tRNA-cytidine(32) 2-sulfurtransferase (ttcA), Pseudomonas aeruginosa [Q9I4E6]

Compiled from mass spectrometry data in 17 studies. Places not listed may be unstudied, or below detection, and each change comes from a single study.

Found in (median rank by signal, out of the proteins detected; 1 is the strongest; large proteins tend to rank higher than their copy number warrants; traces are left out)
- cultured cells (Pseudomonas aeruginosa with Pseudomonas phage WCHPA-P1); #520 of 3400 (1 study)
- cultured cells (Pseudomonas aeruginosa with Pseudomonas phage phiKZ); #1000 of 3000 (2 studies, 540 to 1500)
- cultured cells; #1000 of 2800 (13 studies, middle half 850 to 1500)
- intracellular in epithelial cells (Pseudomonas aeruginosa with Homo sapiens); #2500 of 4200 (1 study)

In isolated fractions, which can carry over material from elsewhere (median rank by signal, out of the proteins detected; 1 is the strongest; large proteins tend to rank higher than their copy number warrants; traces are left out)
- cultured cells, extracellular vesicles; #210 of 1800 (1 study)

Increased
- transition to carbon starvation (immediately after switch) vs 48 h nitrogen starvation — Pseudomonas aeruginosa UCBPP-PA14 cells in MOPS minimal medium — 1.5x (n=4)
- nutrient-replete growth vs 48 h nitrogen starvation — Pseudomonas aeruginosa UCBPP-PA14 cells in MOPS minimal medium — 8.9x (n=4)

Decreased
- 10 µM calprotectin vs untreated — Pseudomonas aeruginosa PA14 cells grown in metal-replete chemically defined medium — 9.1x (n=5)
- 10 h vs 1 h of growth — Pseudomonas aeruginosa PA14 liquid cultures — 2.2x (n=4)